AAEL004347, Eukaryotic translation initiation factor 3 subunit M in Aedes aegypti

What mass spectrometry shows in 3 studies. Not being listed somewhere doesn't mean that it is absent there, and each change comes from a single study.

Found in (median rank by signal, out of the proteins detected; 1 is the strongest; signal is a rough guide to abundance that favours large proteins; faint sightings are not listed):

  midgut	rank 470 of 2900 (1 study)
  testis (Aedes aegypti with Wolbachia pipientis)	rank 540 of 2400 (1 study)
  embryo (Aedes aegypti with Wolbachia pipientis)	rank 370 of 1000 (1 study)
  Aag-2 cells	rank 600 of 1400 (1 study)
  Aag-2 cells (Aedes aegypti with Chikungunya virus)	rank 580 of 1300 (1 study)